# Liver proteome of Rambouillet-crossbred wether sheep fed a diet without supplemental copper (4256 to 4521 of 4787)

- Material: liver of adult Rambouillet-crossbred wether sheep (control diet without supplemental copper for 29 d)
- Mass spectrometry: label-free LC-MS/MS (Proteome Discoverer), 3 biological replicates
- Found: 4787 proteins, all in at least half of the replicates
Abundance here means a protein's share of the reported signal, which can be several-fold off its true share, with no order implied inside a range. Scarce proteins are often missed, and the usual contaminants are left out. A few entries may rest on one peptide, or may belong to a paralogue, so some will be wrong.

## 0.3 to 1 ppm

| gene | description |
| --- | --- |
| ABCF3 | ATP binding cassette subfamily F member 3 |
| ACSL4 | Acyl-CoA synthetase long chain family member 4 |
| ACTR10 | Actin related protein 10 |
| BCAM | Basal cell adhesion molecule (Lutheran blood group) |
| BMI1 | COMM domain-containing protein 3 |
| BMPR2 | receptor protein serine/threonine kinase |
| C14H19orf12 | Chromosome 14 C19orf12 homolog |
| C16H5orf51 | Chromosome 16 C5orf51 homolog |
| C1QC | Complement C1q C chain |
| CD1D | CD1d molecule |
| COG6 | Conserved oligomeric Golgi complex subunit 6 |
| COG7 | Conserved oligomeric Golgi complex subunit 7 |
| COL10A1 | Collagen type X alpha 1 chain |
| CRBN | Protein cereblon |
| CWC15 | Spliceosome-associated protein CWC15 homolog |
| CWF19L1 | CWF19 like cell cycle control factor 1 |
| DQB | MHC class II antigen |
| EPRS1 | Glutamyl-prolyl-tRNA synthetase 1 |
| EVL | Enah/Vasp-like |
| EXOC7 | Exocyst complex component 7 |
| FBXO3 | F-box protein 3 |
| FIGNL1 | Fidgetin like 1 |
| FKBP10 | peptidylprolyl isomerase |
| FMNL3 | Formin like 3 |
| GGCX | Vitamin K-dependent gamma-carboxylase |
| GOLGA3 | Golgin A3 |
| GOLPH3L | Golgi phosphoprotein 3 like |
| GOPC | Golgi associated PDZ and coiled-coil motif containing |
| GRIPAP1 | GRIP1 associated protein 1 |
| GRSF1 | G-rich RNA sequence binding factor 1 |
| GSK3B | [tau protein] kinase |
| HCLS1 | Hematopoietic cell-specific Lyn substrate 1 |
| HNF1A | HNF1 homeobox A |
| HNF4A | Hepatocyte nuclear factor 4 alpha |
| HOMER1 | Homer scaffold protein 1 |
| IGFBP-7 | Insulin-like growth factor-binding protein-7 |
| IKBIP | IKBKB interacting protein |
| IL16 | Pro-interleukin-16 |
| INPP5B | phosphoinositide 5-phosphatase |
| INPP5K | phosphoinositide 5-phosphatase |
| JEQ12_000072 | UBC core domain-containing protein |
| JEQ12_000357 | Nucleoporin NDC1 |
| JEQ12_000435 | Sugar phosphate transporter domain-containing protein |
| JEQ12_000664 | UDENN domain-containing protein |
| JEQ12_000666 | chitinase |
| JEQ12_000919 | Protein JTB |
| JEQ12_000936 | SHC-transforming protein 1 |
| JEQ12_001146 | FAM21/CAPZIP domain-containing protein |
| JEQ12_001312 | Type 2 lactosamine alpha-2,3-sialyltransferase |
| JEQ12_001328 | PEST proteolytic signal-containing nuclear protein |
| JEQ12_001382 | Ras-related protein Rab-22A |
| JEQ12_001560 | Methylcrotonoyl-CoA carboxylase subunit alpha, mitochondrial |
| JEQ12_001943 | BPL/LPL catalytic domain-containing protein |
| JEQ12_001963 | VWFA domain-containing protein |
| JEQ12_002027 | Conserved oligomeric Golgi complex subunit 3 |
| JEQ12_002076 | 28S ribosomal protein S31, mitochondrial |
| JEQ12_002249 | Multidrug resistance-associated protein 4-like |
| JEQ12_002445 | Lethal giant larvae homologue 2 domain-containing protein |
| JEQ12_002741 | GH3 domain-containing protein |
| JEQ12_002809 | SWI/SNF-related matrix-associated actin-dependent regulator of chromatin subfamily E member 1 |
| JEQ12_003137 | Misshapen-like kinase 1 |
| JEQ12_003145 | Calmodulin-binding transcription activator 2 |
| JEQ12_003151 | Uncharacterized protein |
| JEQ12_003296 | Cytokine receptor-like factor 3 |
| JEQ12_003304 | Protein Njmu-R1 |
| JEQ12_003437 | 60 kDa heat shock protein, mitochondrial |
| JEQ12_003533 | Sushi domain-containing protein |
| JEQ12_003627 | Cytochrome c oxidase assembly protein COX20, mitochondrial |
| JEQ12_003797 | Peroxisome biogenesis factor 10 |
| JEQ12_004151 | SH3 domain-containing protein |
| JEQ12_004326 | DMAP1-binding domain-containing protein |
| JEQ12_004401 | Uridine-cytidine kinase |
| JEQ12_004725 | Uncharacterized protein |
| JEQ12_004796 | SH3 domain-containing protein |
| JEQ12_004840 | Cadherin domain-containing protein |
| JEQ12_004841 | Heat shock factor-binding protein 1 |
| JEQ12_004883 | Uncharacterized protein |
| JEQ12_005218 | RNA-binding protein 42 |
| JEQ12_005484 | Ribosome biogenesis protein NOP53 |
| JEQ12_005572 | Rab-GAP TBC domain-containing protein |
| JEQ12_005709 | Probable N-acetyltransferase 14 |
| JEQ12_005829 | Double-strand break repair protein |
| JEQ12_005851 | WW domain-containing protein |
| JEQ12_005872 | Endonuclease domain-containing 1 protein |
| JEQ12_006041 | Pleckstrin homology domain-containing family A member 7 |
| JEQ12_006042 | Small acidic protein |
| JEQ12_006043 | 10 kDa heat shock protein, mitochondrial |
| JEQ12_006337 | Phosphatidylinositol 3,4,5-trisphosphate 5-phosphatase 2 |
| JEQ12_006531 | Uncharacterized protein |
| JEQ12_006739 | E3 ubiquitin-protein ligase NEURL1B |
| JEQ12_006877 | 39S ribosomal protein S30, mitochondrial |
| JEQ12_007074 | Lipopolysaccharide-responsive and beige-like anchor protein |
| JEQ12_007209 | Pseudouridine synthase I TruA alpha/beta domain-containing protein |
| JEQ12_007310 | Protein kinase domain-containing protein |
| JEQ12_007316 | Hemimethylated DNA-binding domain-containing protein |
| JEQ12_007417 | Tankyrase 1-binding protein C-terminal domain-containing protein |
| JEQ12_007584 | Large ribosomal subunit protein mL40 |
| JEQ12_007598 | Armadillo repeat protein deleted in velo-cardio-facial syndrome |
| JEQ12_007748 | Phosphodiesterase |
| JEQ12_007942 | C-type lectin domain family 14 member A |
| JEQ12_008181 | GRIP domain-containing protein |
| JEQ12_008240 | Protein O-linked-mannose beta-1,4-N-acetylglucosaminyltransferase 2 |
| JEQ12_008293 | Sulfatase-modifying factor enzyme domain-containing protein |
| JEQ12_008398 | PX domain-containing protein |
| JEQ12_008477 | Laminin subunit beta-2 |
| JEQ12_008687 | Translation elongation factor EFTu/EF1A C-terminal domain-containing protein |
| JEQ12_008869 | N-alpha-acetyltransferase 35, NatC auxiliary subunit |
| JEQ12_009143 | Global transcription activator SNF2L2 |
| JEQ12_009411 | Unconventional myosin-VIIb |
| JEQ12_009551 | non-specific serine/threonine protein kinase |
| JEQ12_009925 | E3 ubiquitin-protein ligase |
| JEQ12_009947 | PCI domain-containing protein |
| JEQ12_009953 | Alkaline phosphatase |
| JEQ12_009966 | EF-hand domain-containing protein |
| JEQ12_009988 | Alpha-taxilin |
| JEQ12_010035 | FHA domain-containing protein |
| JEQ12_010115 | Arf-GAP with SH3 domain, ANK repeat and PH domain-containing protein 3 |
| JEQ12_010151 | RING-type E3 ubiquitin transferase |
| JEQ12_010237 | Ig-like domain-containing protein |
| JEQ12_010712 | Uncharacterized protein |
| JEQ12_010724 | Cytidine monophosphate-N-acetylneuraminic acid hydroxylase |
| JEQ12_010759 | Uncharacterized protein |
| JEQ12_010802 | Biogenesis of lysosome-related organelles complex 1 subunit 5 |
| JEQ12_011170 | LRAT domain-containing protein |
| JEQ12_011403 | DNA-directed RNA polymerases I, II, and III subunit RPABC5 |
| JEQ12_011551 | MMS19 nucleotide excision repair protein |
| JEQ12_011690 | Heat shock 70 kDa protein 12A |
| JEQ12_011719 | Arginyl-tRNA--protein transferase 1 |
| JEQ12_012001 | mRNA (guanine-N(7))-methyltransferase |
| JEQ12_012166 | Mitochondrial Rho GTPase |
| JEQ12_012558 | Alpha-hemoglobin-stabilizing protein |
| JEQ12_012682 | Ragulator complex protein LAMTOR4 |
| JEQ12_012910 | Receptor expression-enhancing protein |
| JEQ12_012921 | DNA replication ATP-dependent helicase/nuclease DNA2 |
| JEQ12_012927 | RNA helicase |
| JEQ12_013022 | Tetraspanin |
| JEQ12_013076 | Ras association domain-containing protein 4 |
| JEQ12_013108 | Phospholipid/glycerol acyltransferase domain-containing protein |
| JEQ12_013138 | CDKN2A-interacting protein |
| JEQ12_013296 | SH2 domain-containing protein |
| JEQ12_013369 | TNF receptor-associated factor |
| JEQ12_013632 | Cleavage and polyadenylation specificity factor subunit 3 |
| JEQ12_013771 | Small nuclear ribonucleoprotein G |
| JEQ12_013894 | Ig-like domain-containing protein |
| JEQ12_013910 | Cytoplasmic protein |
| JEQ12_014286 | diphosphoinositol-polyphosphate diphosphatase |
| JEQ12_014338 | Uncharacterized protein |
| JEQ12_014473 | Glucoside xylosyltransferase 1 |
| JEQ12_014744 | Nuclear transcription factor Y subunit beta |
| JEQ12_014794 | Apolipoprotein L3-like |
| JEQ12_015012 | Protein C10 |
| JEQ12_015024 | Uncharacterized protein |
| JEQ12_015083 | WH2 domain-containing protein |
| JEQ12_015307 | Uridine phosphorylase |
| JEQ12_015411 | RRM domain-containing protein |
| JEQ12_015414 | Mitochondrial glutathione transporter SLC25A40 |
| JEQ12_015436 | Guanine nucleotide-binding protein G(i) subunit alpha-1 |
| JEQ12_015467 | Protein kinase domain-containing protein |
| JEQ12_015606 | Oxysterol-binding protein |
| JEQ12_015971 | HECT-type E3 ubiquitin transferase |
| JEQ12_016108 | Nuclear receptor subfamily 2 group F member 6 |
| JEQ12_016215 | PDZ domain-containing protein |
| JEQ12_016370 | Neuropathy target esterase |
| JEQ12_016496 | Nuclear factor 1 |
| JEQ12_016563 | GRAM domain-containing protein |
| JEQ12_016565 | non-specific serine/threonine protein kinase |
| JEQ12_016736 | Peptidase S1 domain-containing protein |
| JEQ12_016913 | Glucocorticoid receptor |
| JEQ12_017117 | Aminopeptidase |
| JEQ12_017166 | Exosome complex component RRP45 |
| JEQ12_017204 | DUF4605 domain-containing protein |
| JEQ12_017392 | Uncharacterized protein |
| JEQ12_017790 | ERO1-like protein alpha |
| JEQ12_017866 | Ig-like domain-containing protein |
| JEQ12_017873 | Protein kinase domain-containing protein |
| JEQ12_018075 | Diphthine--ammonia ligase |
| JEQ12_018111 | Vacuolar protein sorting-associated protein 18 homolog |
| JEQ12_018134 | Transmembrane protein 87A |
| JEQ12_018235 | small monomeric GTPase |
| JEQ12_018365 | Serine/threonine-protein phosphatase 2A 56 kDa regulatory subunit |
| JEQ12_018449 | Uncharacterized protein |
| JEQ12_018613 | High mobility group nucleosome-binding domain-containing protein 3 |
| JEQ12_018710 | cyclin-dependent kinase |
| JEQ12_018757 | Activating signal cointegrator 1 complex subunit 3 |
| JEQ12_019075 | Uncharacterized protein |
| JEQ12_019129 | Protein HGH1 homolog |
| JEQ12_019377 | Double-stranded RNA-binding protein Staufen homolog 2 |
| JEQ12_019426 | Double-strand-break repair protein rad21 homolog |
| JEQ12_020184 | Sema domain-containing protein |
| JEQ12_020303 | Agenet-like domain-containing protein |
| JEQ12_020342 | Cytochrome c oxidase subunit NDUFA4 |
| JEQ12_020639 | glutamate dehydrogenase |
| LEO1 | RNA polymerase-associated protein LEO1 |
| LIPC | Hepatic triacylglycerol lipase |
| LOC101105356 | Protein O-glucosyltransferase 3 |
| LOC101111764 | Inactive N-acetylated-alpha-linked acidic dipeptidase-like protein 2 |
| LOC101113041 | Acyl-coenzyme A thioesterase 9, mitochondrial |
| LOC101113346 | Schlafen family member 13 |
| LOC101116845 | Rho guanine nucleotide exchange factor 7 |
| LOC105615270 | SLC35A4 upstream open reading frame protein |
| MAIP1 | Matrix AAA peptidase interacting protein 1 |
| MAP7D3 | MAP7 domain containing 3 |
| MEA1 | Male-enhanced antigen 1 |
| MHC | Cell surface protein |
| MLYCD | Malonyl-CoA decarboxylase |
| MRPL15 | 39S ribosomal protein L15, mitochondrial |
| MRPL2 | Mitochondrial ribosomal protein L2 |
| MRPL47 | Mitochondrial ribosomal protein L47 |
| MRPL55 | Mitochondrial ribosomal protein L55 |
| MST1 | Macrophage stimulating 1 |
| MTIF2 | Mitochondrial translational initiation factor 2 |
| MYH15 | Myosin heavy chain 15 |
| NAA20 | N-alpha-acetyltransferase 20, NatB catalytic subunit |
| NEK6 | NIMA related kinase 6 |
| NFIB | Nuclear factor 1 |
| NFYC | Nuclear transcription factor Y subunit gamma |
| NOP16 | Nucleolar protein 16 |
| NRBF2 | Nuclear receptor binding factor 2 |
| NRBP2 | Nuclear receptor binding protein 2 |
| NT5DC1 | 5'-nucleotidase domain containing 1 |
| OCRL | phosphoinositide 5-phosphatase |
| PAPSS1 | 3'-phosphoadenosine 5'-phosphosulfate synthase 1 |
| PHLDB1 | Pleckstrin homology like domain family B member 1 |
| PI4K2A | Phosphatidylinositol 4-kinase type 2 |
| PIGK | GPI-anchor transamidase |
| PLBD2 | Phospholipase B-like |
| PLVAP | Plasmalemma vesicle associated protein |
| POLR2C | RNA polymerase II subunit C |
| PPP3CC | Serine/threonine-protein phosphatase |
| PPP4R3A | Protein phosphatase 4 regulatory subunit 3A |
| PRPF4 | Pre-mRNA processing factor 4 |
| Q4U3W6 | Nitric oxide synthase |
| RANBP10 | RAN binding protein 10 |
| RNF168 | E3 ubiquitin-protein ligase RNF168 |
| RPS7 | 40S ribosomal protein S7 |
| SCN8A | Sodium channel protein |
| SEPTIN2 | Septin |
| SETD9 | SET domain containing 9 |
| SLC22A7 | Solute carrier family 22 member 7 |
| SMAD2 | Mothers against decapentaplegic homolog |
| SP110 | SP110 nuclear body protein |
| SPTBN5 | Spectrin beta, non-erythrocytic 5 |
| TCOF1 | Treacle ribosome biogenesis factor 1 |
| TERF2 | Telomeric repeat-binding factor |
| THBS1 | Thrombospondin 1 |
| TMEM167A | Protein kish |
| TMEM167B | Protein kish |
| TRAPPC2 | Trafficking protein particle complex 2 |
| TRIM68 | Tripartite motif containing 68 |
| TXNRD2 | thioredoxin-disulfide reductase |
| UBQLN2 | Ubiquilin 2 |
| UBXN4 | UBX domain protein 4 |
| USO1 | General vesicular transport factor p115 |
| W5NR39 | Acyl-CoA thioesterase 6 |
| W5P587 | Syndecan |
| W5PG19 | Tubulin epsilon and delta complex protein 1 domain-containing protein |
| W5PHQ5 | Selenoprotein F/M domain-containing protein |
| W5PLM4 | NADP-dependent oxidoreductase domain-containing protein |
| W5PRA5 | Proteasome maturation protein |
| W5PSF9 | riboflavin kinase |
| W5PYY0 | ER membrane protein complex subunit 2 |
| W5Q1G5 | Heterogeneous nuclear ribonucleoprotein A0 |
| W5Q3X1 | Jupiter microtubule associated homolog 2 |
| WDR81 | WD repeat domain 81 |
| XRCC5 | X-ray repair cross complementing 5 |
| YRDC | Threonylcarbamoyl-AMP synthase |